**3'-O-Methylinosine**

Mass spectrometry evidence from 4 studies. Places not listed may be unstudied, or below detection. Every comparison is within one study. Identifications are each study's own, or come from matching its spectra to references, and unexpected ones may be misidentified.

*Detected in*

- jejunum lumen (Homo sapiens); 1 study
- blood serum (Homo sapiens); 1 study
- urine (Homo sapiens); 1 study
- small intestine lumen (microbial community with Homo sapiens); 1 study